## Proteome of Faecalibacterium prausnitzii A2-165 grown on glucose (rows 1–116 of 933)

Faecalibacterium prausnitzii is an abundant butyrate-producing commensal of the human colon, and strain A2-165 has since been reassigned to Faecalibacterium duncaniae. Cells were grown anaerobically to mid-log phase in a modified YCFA medium with glucose as the only added carbon source. Whole-cell lysates were digested and analysed by label-free LC-MS/MS.

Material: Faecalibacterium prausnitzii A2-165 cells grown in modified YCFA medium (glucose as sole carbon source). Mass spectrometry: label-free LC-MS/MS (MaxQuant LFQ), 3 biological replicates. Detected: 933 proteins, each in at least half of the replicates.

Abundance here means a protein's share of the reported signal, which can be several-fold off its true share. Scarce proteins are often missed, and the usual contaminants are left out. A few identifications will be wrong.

{"rank": 1, "symbol": "tuf", "description": "Elongation factor Tu", "abundance (%)": 3.3, "detected_in": "3/3"}
{"rank": 2, "symbol": "nifJ", "description": "Pyruvate synthase", "abundance (%)": 2.5, "detected_in": "3/3"}
{"rank": 3, "symbol": "gap", "description": "Glyceraldehyde-3-phosphate dehydrogenase", "abundance (%)": 2.4, "detected_in": "3/3"}
{"rank": 4, "symbol": "FAEPRAA2165_01580", "description": "3-hydroxyacyl-CoA dehydrogenase, NAD binding domain protein", "abundance (%)": 2.4, "detected_in": "3/3"}
{"rank": 5, "symbol": "FAEPRAA2165_01578", "description": "Acetyl-CoA C-acetyltransferase", "abundance (%)": 2.3, "detected_in": "3/3"}
{"rank": 6, "symbol": "FAEPRAA2165_00476", "description": "Tat pathway signal sequence domain protein", "abundance (%)": 1.6, "detected_in": "3/3"}
{"rank": 7, "symbol": "pflB", "description": "Formate acetyltransferase", "abundance (%)": 1.6, "detected_in": "3/3"}
{"rank": 8, "symbol": "FAEPRAA2165_01342", "description": "Microbial anti-inflammatory molecule", "abundance (%)": 1.4, "detected_in": "3/3"}
{"rank": 9, "symbol": "crt", "description": "3-hydroxybutyryl-CoA dehydratase", "abundance (%)": 1.4, "detected_in": "3/3"}
{"rank": 10, "symbol": "pckA", "description": "Phosphoenolpyruvate carboxykinase (ATP)", "abundance (%)": 1.4, "detected_in": "3/3"}
{"rank": 11, "symbol": "FAEPRAA2165_02926", "description": "Uncharacterized protein", "abundance (%)": 1.2, "detected_in": "3/3"}
{"rank": 12, "symbol": "FAEPRAA2165_01582", "description": "Electron transfer flavoprotein domain protein", "abundance (%)": 1.2, "detected_in": "3/3"}
{"rank": 13, "symbol": "FAEPRAA2165_00952", "description": "Basic membrane protein", "abundance (%)": 1.1, "detected_in": "3/3"}
{"rank": 14, "symbol": "ppdK", "description": "Pyruvate, phosphate dikinase", "abundance (%)": 1.1, "detected_in": "3/3"}
{"rank": 15, "symbol": "pgk", "description": "Phosphoglycerate kinase", "abundance (%)": 1.1, "detected_in": "3/3"}
{"rank": 16, "symbol": "FAEPRAA2165_02881", "description": "AMP-binding enzyme", "abundance (%)": 1, "detected_in": "3/3"}
{"rank": 17, "symbol": "etfA", "description": "Electron transfer flavoprotein FAD-binding domain protein", "abundance (%)": 0.95, "detected_in": "3/3"}
{"rank": 18, "symbol": "FAEPRAA2165_01222", "description": "Phosphocarrier protein HPr", "abundance (%)": 0.88, "detected_in": "3/3"}
{"rank": 19, "symbol": "FAEPRAA2165_02927", "description": "NIF system FeS cluster assembly NifU N-terminal domain-containing protein", "abundance (%)": 0.82, "detected_in": "3/3"}
{"rank": 20, "symbol": "rplK", "description": "50S ribosomal protein L11", "abundance (%)": 0.79, "detected_in": "3/3"}
{"rank": 21, "symbol": "FAEPRAA2165_01581", "description": "Acyl-CoA dehydrogenase, C-terminal domain protein", "abundance (%)": 0.73, "detected_in": "3/3"}
{"rank": 22, "symbol": "FAEPRAA2165_02757", "description": "Uncharacterized protein", "abundance (%)": 0.69, "detected_in": "3/3"}
{"rank": 23, "symbol": "efp", "description": "Elongation factor P", "abundance (%)": 0.68, "detected_in": "3/3"}
{"rank": 24, "symbol": "fabF", "description": "3-oxoacyl-[acyl-carrier-protein] synthase 2", "abundance (%)": 0.66, "detected_in": "3/3"}
{"rank": 25, "symbol": "acpP", "description": "Acyl carrier protein", "abundance (%)": 0.66, "detected_in": "3/3"}
{"rank": 26, "symbol": "rplL", "description": "50S ribosomal protein L7/L12", "abundance (%)": 0.6, "detected_in": "3/3"}
{"rank": 27, "symbol": "FAEPRAA2165_02496", "description": "zf-trcl domain-containing protein", "abundance (%)": 0.59, "detected_in": "3/3"}
{"rank": 28, "symbol": "rplC", "description": "50S ribosomal protein L3", "abundance (%)": 0.59, "detected_in": "3/3"}
{"rank": 29, "symbol": "rpsG", "description": "30S ribosomal protein S7", "abundance (%)": 0.58, "detected_in": "3/3"}
{"rank": 30, "symbol": "FAEPRAA2165_00151", "description": "Beta-galactosidase", "abundance (%)": 0.57, "detected_in": "3/3"}
{"rank": 31, "symbol": "FAEPRAA2165_00494", "description": "Uncharacterized protein", "abundance (%)": 0.56, "detected_in": "3/3"}
{"rank": 32, "symbol": "rpsE", "description": "30S ribosomal protein S5", "abundance (%)": 0.56, "detected_in": "3/3"}
{"rank": 33, "symbol": "deoD", "description": "Purine nucleoside phosphorylase DeoD-type", "abundance (%)": 0.56, "detected_in": "3/3"}
{"rank": 34, "symbol": "ispH", "description": "4-hydroxy-3-methylbut-2-enyl diphosphate reductase", "abundance (%)": 0.55, "detected_in": "3/3"}
{"rank": 35, "symbol": "rpsC", "description": "30S ribosomal protein S3", "abundance (%)": 0.55, "detected_in": "3/3"}
{"rank": 36, "symbol": "rpsP", "description": "30S ribosomal protein S16", "abundance (%)": 0.54, "detected_in": "3/3"}
{"rank": 37, "symbol": "tpiA", "description": "Triosephosphate isomerase", "abundance (%)": 0.53, "detected_in": "3/3"}
{"rank": 38, "symbol": "FAEPRAA2165_03070", "description": "Malonyl CoA-acyl carrier protein transacylase", "abundance (%)": 0.52, "detected_in": "3/3"}
{"rank": 39, "symbol": "rpsM", "description": "30S ribosomal protein S13", "abundance (%)": 0.52, "detected_in": "3/3"}
{"rank": 40, "symbol": "FAEPRAA2165_01634", "description": "Putative inosine-5-monophosphate dehydrogenase", "abundance (%)": 0.51, "detected_in": "3/3"}
{"rank": 41, "symbol": "rfbB", "description": "dTDP-glucose 4,6-dehydratase", "abundance (%)": 0.51, "detected_in": "3/3"}
{"rank": 42, "symbol": "rpsH", "description": "30S ribosomal protein S8", "abundance (%)": 0.51, "detected_in": "3/3"}
{"rank": 43, "symbol": "FAEPRAA2165_01376", "description": "Tat pathway signal sequence domain protein", "abundance (%)": 0.51, "detected_in": "3/3"}
{"rank": 44, "symbol": "rplU", "description": "50S ribosomal protein L21", "abundance (%)": 0.5, "detected_in": "3/3"}
{"rank": 45, "symbol": "rpsD", "description": "30S ribosomal protein S4", "abundance (%)": 0.47, "detected_in": "3/3"}
{"rank": 46, "symbol": "tsf", "description": "Elongation factor Ts", "abundance (%)": 0.45, "detected_in": "3/3"}
{"rank": 47, "symbol": "rplF", "description": "50S ribosomal protein L6", "abundance (%)": 0.45, "detected_in": "3/3"}
{"rank": 48, "symbol": "FAEPRAA2165_01139", "description": "Tat pathway signal sequence domain protein", "abundance (%)": 0.45, "detected_in": "3/3"}
{"rank": 49, "symbol": "FAEPRAA2165_01536", "description": "Carboxyl transferase domain protein", "abundance (%)": 0.43, "detected_in": "3/3"}
{"rank": 50, "symbol": "rplB", "description": "50S ribosomal protein L2", "abundance (%)": 0.42, "detected_in": "3/3"}
{"rank": 51, "symbol": "fba", "description": "Fructose-1,6-bisphosphate aldolase, class II", "abundance (%)": 0.41, "detected_in": "3/3"}
{"rank": 52, "symbol": "rpsT", "description": "30S ribosomal protein S20", "abundance (%)": 0.41, "detected_in": "3/3"}
{"rank": 53, "symbol": "rpsJ", "description": "30S ribosomal protein S10", "abundance (%)": 0.39, "detected_in": "3/3"}
{"rank": 54, "symbol": "FAEPRAA2165_00297", "description": "Uncharacterized protein", "abundance (%)": 0.39, "detected_in": "3/3"}
{"rank": 55, "symbol": "rpsS", "description": "30S ribosomal protein S19", "abundance (%)": 0.39, "detected_in": "3/3"}
{"rank": 56, "symbol": "rplE", "description": "50S ribosomal protein L5", "abundance (%)": 0.39, "detected_in": "3/3"}
{"rank": 57, "symbol": "fusA", "description": "Elongation factor G", "abundance (%)": 0.39, "detected_in": "3/3"}
{"rank": 58, "symbol": "upp", "description": "Uracil phosphoribosyltransferase", "abundance (%)": 0.38, "detected_in": "3/3"}
{"rank": 59, "symbol": "rpsK", "description": "30S ribosomal protein S11", "abundance (%)": 0.38, "detected_in": "3/3"}
{"rank": 60, "symbol": "rplP", "description": "50S ribosomal protein L16", "abundance (%)": 0.38, "detected_in": "3/3"}
{"rank": 61, "symbol": "ackA", "description": "Acetate kinase", "abundance (%)": 0.38, "detected_in": "3/3"}
{"rank": 62, "symbol": "rplN", "description": "50S ribosomal protein L14", "abundance (%)": 0.36, "detected_in": "3/3"}
{"rank": 63, "symbol": "FAEPRAA2165_01405", "description": "SPFH/Band 7/PHB domain protein", "abundance (%)": 0.36, "detected_in": "3/3"}
{"rank": 64, "symbol": "rplW", "description": "50S ribosomal protein L23", "abundance (%)": 0.36, "detected_in": "3/3"}
{"rank": 65, "symbol": "FAEPRAA2165_00309", "description": "Carbon starvation protein CstA", "abundance (%)": 0.35, "detected_in": "3/3"}
{"rank": 66, "symbol": "FAEPRAA2165_02488", "description": "Gln-synt_C-ter domain-containing protein", "abundance (%)": 0.34, "detected_in": "3/3"}
{"rank": 67, "symbol": "fucO", "description": "Lactaldehyde reductase", "abundance (%)": 0.34, "detected_in": "3/3"}
{"rank": 68, "symbol": "FAEPRAA2165_01204", "description": "Uncharacterized protein", "abundance (%)": 0.33, "detected_in": "3/3"}
{"rank": 69, "symbol": "FAEPRAA2165_01538", "description": "Conserved carboxylase domain protein", "abundance (%)": 0.33, "detected_in": "3/3"}
{"rank": 70, "symbol": "folC", "description": "Bifunctional protein FolC", "abundance (%)": 0.32, "detected_in": "3/3"}
{"rank": 71, "symbol": "rplJ", "description": "50S ribosomal protein L10", "abundance (%)": 0.32, "detected_in": "3/3"}
{"rank": 72, "symbol": "FAEPRAA2165_00675", "description": "Phosphocarrier, HPr family", "abundance (%)": 0.31, "detected_in": "3/3"}
{"rank": 73, "symbol": "rnfB", "description": "Ion-translocating oxidoreductase complex subunit B", "abundance (%)": 0.31, "detected_in": "3/3"}
{"rank": 74, "symbol": "rplX", "description": "50S ribosomal protein L24", "abundance (%)": 0.3, "detected_in": "3/3"}
{"rank": 75, "symbol": "FAEPRAA2165_02880", "description": "AMP-binding enzyme", "abundance (%)": 0.29, "detected_in": "3/3"}
{"rank": 76, "symbol": "rpsB", "description": "30S ribosomal protein S2", "abundance (%)": 0.29, "detected_in": "3/3"}
{"rank": 77, "symbol": "FAEPRAA2165_02151", "description": "DAK2 domain fusion protein YloV", "abundance (%)": 0.29, "detected_in": "3/3"}
{"rank": 78, "symbol": "atpA", "description": "ATP synthase subunit alpha", "abundance (%)": 0.28, "detected_in": "3/3"}
{"rank": 79, "symbol": "FAEPRAA2165_01641", "description": "Rubredoxin", "abundance (%)": 0.28, "detected_in": "3/3"}
{"rank": 80, "symbol": "purC", "description": "Phosphoribosylaminoimidazole-succinocarboxamide synthase", "abundance (%)": 0.28, "detected_in": "3/3"}
{"rank": 81, "symbol": "FAEPRAA2165_00682", "description": "EDD domain protein, DegV family", "abundance (%)": 0.28, "detected_in": "3/3"}
{"rank": 82, "symbol": "rplD", "description": "50S ribosomal protein L4", "abundance (%)": 0.27, "detected_in": "3/3"}
{"rank": 83, "symbol": "FAEPRAA2165_02866", "description": "Tat pathway signal sequence domain protein", "abundance (%)": 0.27, "detected_in": "3/3"}
{"rank": 84, "symbol": "rpmA", "description": "50S ribosomal protein L27", "abundance (%)": 0.26, "detected_in": "3/3"}
{"rank": 85, "symbol": "rplA", "description": "50S ribosomal protein L1", "abundance (%)": 0.26, "detected_in": "3/3"}
{"rank": 86, "symbol": "rfbA", "description": "Glucose-1-phosphate thymidylyltransferase", "abundance (%)": 0.26, "detected_in": "3/3"}
{"rank": 87, "symbol": "trxA", "description": "Thioredoxin", "abundance (%)": 0.25, "detected_in": "3/3"}
{"rank": 88, "symbol": "frr", "description": "Ribosome-recycling factor", "abundance (%)": 0.25, "detected_in": "3/3"}
{"rank": 89, "symbol": "rplV", "description": "50S ribosomal protein L22", "abundance (%)": 0.25, "detected_in": "3/3"}
{"rank": 90, "symbol": "rplQ", "description": "50S ribosomal protein L17", "abundance (%)": 0.25, "detected_in": "3/3"}
{"rank": 91, "symbol": "hup", "description": "DNA-binding protein HU", "abundance (%)": 0.24, "detected_in": "3/3"}
{"rank": 92, "symbol": "FAEPRAA2165_03205", "description": "Uncharacterized protein", "abundance (%)": 0.24, "detected_in": "3/3"}
{"rank": 93, "symbol": "eda", "description": "2-dehydro-3-deoxy-phosphogluconate aldolase", "abundance (%)": 0.24, "detected_in": "3/3"}
{"rank": 94, "symbol": "glnA", "description": "Glutamate--ammonia ligase, catalytic domain protein", "abundance (%)": 0.24, "detected_in": "3/3"}
{"rank": 95, "symbol": "FAEPRAA2165_02458", "description": "Aspartate transcarbamylase", "abundance (%)": 0.24, "detected_in": "3/3"}
{"rank": 96, "symbol": "rpoA", "description": "DNA-directed RNA polymerase subunit alpha", "abundance (%)": 0.24, "detected_in": "3/3"}
{"rank": 97, "symbol": "rplM", "description": "50S ribosomal protein L13", "abundance (%)": 0.24, "detected_in": "3/3"}
{"rank": 98, "symbol": "rpmD", "description": "Ribosomal protein L30", "abundance (%)": 0.24, "detected_in": "2/3"}
{"rank": 99, "symbol": "FAEPRAA2165_00363", "description": "Putative translation elongation factor G", "abundance (%)": 0.23, "detected_in": "3/3"}
{"rank": 100, "symbol": "asd", "description": "Aspartate-semialdehyde dehydrogenase", "abundance (%)": 0.23, "detected_in": "3/3"}
{"rank": 101, "symbol": "FAEPRAA2165_01270", "description": "Aldehyde ferredoxin oxidoreductase, tungsten cofactor-binding domain protein", "abundance (%)": 0.23, "detected_in": "3/3"}
{"rank": 102, "symbol": "tig", "description": "Trigger factor", "abundance (%)": 0.23, "detected_in": "3/3"}
{"rank": 103, "symbol": "FAEPRAA2165_01089", "description": "Kinase, PfkB family", "abundance (%)": 0.22, "detected_in": "3/3"}
{"rank": 104, "symbol": "gpmI", "description": "2,3-bisphosphoglycerate-independent phosphoglycerate mutase", "abundance (%)": 0.22, "detected_in": "3/3"}
{"rank": 105, "symbol": "FAEPRAA2165_02574", "description": "Stage 0 sporulation protein A homolog", "abundance (%)": 0.22, "detected_in": "3/3"}
{"rank": 106, "symbol": "FAEPRAA2165_00748", "description": "PBP_domain domain-containing protein", "abundance (%)": 0.22, "detected_in": "3/3"}
{"rank": 107, "symbol": "FAEPRAA2165_01607", "description": "M18 family aminopeptidase", "abundance (%)": 0.22, "detected_in": "3/3"}
{"rank": 108, "symbol": "pfkA", "description": "ATP-dependent 6-phosphofructokinase", "abundance (%)": 0.21, "detected_in": "3/3"}
{"rank": 109, "symbol": "cbiK", "description": "Cobalt chelatase (CbiK)", "abundance (%)": 0.21, "detected_in": "3/3"}
{"rank": 110, "symbol": "rplT", "description": "50S ribosomal protein L20", "abundance (%)": 0.21, "detected_in": "3/3"}
{"rank": 111, "symbol": "prs", "description": "Phosphoribosyl pyrophosphate synthase", "abundance (%)": 0.21, "detected_in": "3/3"}
{"rank": 112, "symbol": "rnfC", "description": "Ion-translocating oxidoreductase complex subunit C", "abundance (%)": 0.21, "detected_in": "3/3"}
{"rank": 113, "symbol": "mgsA", "description": "Methylglyoxal synthase", "abundance (%)": 0.2, "detected_in": "3/3"}
{"rank": 114, "symbol": "FAEPRAA2165_03068", "description": "Putative enoyl-[acyl-carrier-protein] reductase II", "abundance (%)": 0.2, "detected_in": "3/3"}
{"rank": 115, "symbol": "FAEPRAA2165_01416", "description": "Cell shape determining protein, MreB/Mrl family", "abundance (%)": 0.2, "detected_in": "3/3"}
{"rank": 116, "symbol": "FAEPRAA2165_01979", "description": "Tat pathway signal sequence domain protein", "abundance (%)": 0.2, "detected_in": "3/3"}

Elongation factor Tu and glyceraldehyde-3-phosphate dehydrogenase sit near the top alongside pyruvate synthase and formate acetyltransferase, which feed acetyl-CoA into fermentation. The enzymes that turn acetyl-CoA into butyrate are also among the most abundant proteins: acetyl-CoA acetyltransferase, 3-hydroxyacyl-CoA dehydrogenase, 3-hydroxybutyryl-CoA dehydratase and the electron transfer flavoprotein. The Microbial Anti-inflammatory Molecule, a secreted protein characteristic of this species, also ranks highly.